== Small molecules and lipids in pooled human blood plasma by reversed-phase LC-MS, negative ion mode ==

A pooled human plasma reference material was extracted with cold methanol and analysed by reversed-phase liquid chromatography with negative electrospray ionisation. Negative mode favours acidic compounds such as free fatty acids, bile acids and sulfated steroids.

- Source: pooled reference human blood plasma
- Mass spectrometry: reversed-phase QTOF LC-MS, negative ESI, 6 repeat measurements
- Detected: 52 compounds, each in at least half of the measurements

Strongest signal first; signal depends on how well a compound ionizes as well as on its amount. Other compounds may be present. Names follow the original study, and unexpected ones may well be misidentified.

LPC 16:0; SM 18:1;O2/16:0; DHEA sulfate; Salicylic acid; Arachidonic acid; SM 18:1;O2/18:1; Cholesterol sulfate; PC 16:0/18:1; LPC 18:0; PC O-16:0/20:4; SM 18:1;O2/18:0; Docosahexaenoic acid; m-Coumaric acid; Palmitic acid; Stearic acid; PC 16:0/16:0 or PC 18:0/14:0; Sphingosine 1-phosphate; PC 18:1/18:1.
Deoxycholic acid; Linolenic acid; Taurodeoxycholic acid; SM 18:1;O2/12:0; LPA 18:1; gamma-Muricholic acid; LPA 16:0; LacCer 18:1;O2/16:0; Dihomo-gamma-linolenic acid; Sebacic acid; Leucyl-leucine; HexCer 18:1;O2/16:0; Adrenic acid; SM 18:1;O2/24:0; Cer 18:1;O2/24:0; PC O-16:0/20:5; Chenodeoxycholic acid; Cer 18:0;O2/16:0.
PC O-16:0/22:6; PE 16:0/18:2; PC O-16:0/4:0; PE 18:1/18:1; PC O-18:0/2:0; Sphinganine 1-phosphate; Glycolithocholic acid; Cer 18:0;O2/22:0; PC O-16:0/1:0; N-Palmitoyl taurine; Ursodeoxycholic acid; Cer 18:1;O2/24:1; Hyodeoxycholic acid; Cer 18:1;O2/14:0; Murocholic acid; N-Acetylleucine.

DHEA sulfate, the most abundant circulating steroid, ranks near the top alongside lysophosphatidylcholine and sphingomyelin. Free fatty acids, including arachidonic, docosahexaenoic, palmitic and stearic acids, and a range of primary and secondary bile acids are well represented. Salicylic acid probably comes from aspirin use or diet among the donors.